Crym Ketimine reductase mu-crystallin in Rattus norvegicus

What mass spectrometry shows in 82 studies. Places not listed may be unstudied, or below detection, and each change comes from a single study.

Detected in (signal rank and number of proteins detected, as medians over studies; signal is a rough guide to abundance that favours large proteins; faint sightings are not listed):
* frontal cortex; no. 100 of 5800 (2 studies, 77 to 130)
* medial amygdala; no. 140 of 4500 (1 study)
* medial prefrontal cortex; no. 140 of 4500 (1 study)
* nucleus accumbens; no. 180 of 5900 (2 studies, 140 to 230)
* retina; no. 62 of 520 (2 studies, 32 to 92)
* cerebral cortex; no. 190 of 3900 (1 study)
* hippocampus; no. 230 of 4000 (11 studies, middle half 170 to 320)
* urine; no. 180 of 1900 (1 study)
* lateral septum; no. 270 of 3800 (1 study)
* neocortex; no. 300 of 3300 (1 study)
* kidney tubules; no. 430 of 5900 (1 study)
* kidney; no. 360 of 4000 (6 studies, 320 to 580)
* visual cortex; no. 310 of 1900 (1 study)
* brain; no. 420 of 3200 (9 studies, middle half 180 to 470)
* cortical neurons; no. 570 of 3300 (2 studies, 510 to 620)
* neurointermediate lobe of pituitary; no. 950 of 7400 (2 studies, 890 to 1000)
* Sertoli cells; no. 810 of 4400 (1 study)
* ovary; no. 610 of 2400 (1 study)
* glomerulus; no. 1100 of 6200 (1 study)
* heart; no. 1100 of 4000 (11 studies, middle half 860 to 1700)
* spermatocytes; no. 1200 of 4300 (1 study)
* liver; no. 1000 of 3100 (10 studies, middle half 630 to 1300)
* testis; no. 1100 of 3000 (4 studies, 740 to 1400)
* spermatids; no. 1400 of 4200 (1 study)
* cerebellum molecular layer; no. 1700 of 5100 (1 study)
* cardiomyocytes; no. 1600 of 4700 (2 studies, 910 to 2400)
* heart left ventricle; no. 1400 of 3300 (4 studies, 590 to 1700)
* heart ventricle; no. 1100 of 2100 (1 study)
* spinal cord; no. 1900 of 5500 (4 studies, 1500 to 3500)
* cochlea; no. 1200 of 2000 (1 study)
* cerebellar white matter; no. 1800 of 4900 (1 study)
* primary hepatocytes; no. 1300 of 2200 (1 study)
* left ventricle; no. 2300 of 5400 (1 study)
* right ventricle; no. 2600 of 5300 (1 study)
* oligodendrocyte precursor cells; no. 2100 of 3400 (1 study)
* heart primordium; no. 3300 of 7200 (1 study)
* skeletal muscle; no. 2300 of 3400 (1 study)
* trigeminal ganglion; no. 2800 of 4800 (1 study)
* right atrium; no. 3100 of 5700 (1 study)
* left atrium; no. 3200 of 5600 (1 study)

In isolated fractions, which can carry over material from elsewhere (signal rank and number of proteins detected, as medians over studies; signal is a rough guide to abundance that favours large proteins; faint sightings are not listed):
* frontal cortex, synaptosomes; no. 190 of 6700 (1 study)
* prefrontal cortex, cytosol; no. 120 of 1200 (2 studies)
* prefrontal cortex, non-synaptic mitochondria; no. 140 of 960 (1 study)
* prefrontal cortex, synaptosol; no. 150 of 850 (1 study)
* striatum, membranes; no. 270 of 2400 (1 study)
* hippocampus, synaptoneurosomes; no. 410 of 3800 (1 study)
* hippocampus, synaptosomes; no. 310 of 2100 (1 study)
* prefrontal cortex, synaptosomes; no. 370 of 1800 (1 study)
* outer renal cortex, depleted of abundant proteins; no. 350 of 1500 (1 study)
* juxtamedullary renal cortex, depleted of abundant proteins; no. 400 of 1500 (1 study)
* cultured neurons, membranes; no. 620 of 2300 (1 study)

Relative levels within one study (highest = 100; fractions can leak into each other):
* kidney 100, brain 92, testis 19, heart 16, down to lung 2
* kidney 100, testis 21, skeletal muscle 6, lung 2

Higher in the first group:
* spontaneously hypertensive vs normotensive Wistar Kyoto rats at 30 weeks, in cerebral arteries of spontaneously hypertensive rats vs cerebral arteries of Wistar Kyoto rats: 1.7× (n=4)
* Tbx18 transduction vs GFP transduction, in neonatal rat ventricular myocytes in culture: 1.7× (n=5)
* 6 days of differentiation vs undifferentiated, in primary oligodendrocyte precursor cells from neonatal rat cortex, differentiated in culture: 2.5× (n=2)

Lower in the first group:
* hypoxia-ischemia with placebo vs sham surgery, in right brain hemisphere of postnatal day 7 Wistar rat pups: 1.5× (n=12)
* bile acid diet (1% w/w, 10 days) vs control diet, in colonic epithelial cells isolated from male Wistar Munich rats: 1.3× (n=5)

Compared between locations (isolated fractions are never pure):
* defect callus with scaffold vs contralateral bone, diabetic rats, 21 days, in femoral bone tissue of rats: 1.7× lower (n=4)
* kidney vs lung, in Rattus norvegicus: 50× higher (n=8, technical repeats)
* kidney vs liver, in Rattus norvegicus: 3.1× higher (n=3)
* tubules vs glomeruli, after ex vivo perifusion, in Rattus norvegicus: 5.6× higher (n=3)
* left atrium vs left ventricle, in heart tissue of rats: 1.8× lower (n=3)
* liver vs brain, in Rattus norvegicus: 7.2× lower (n=8, technical repeats)
* lung vs kidney, in Rattus norvegicus: 49× lower (n=4)
* skeletal muscle vs liver, both fresh frozen, in Rattus norvegicus: 3.1× lower (n=4)
* leg muscle vs kidney, in Rattus norvegicus: 16× lower (n=4)
* testis vs kidney, in Rattus norvegicus: 4.6× lower (n=4)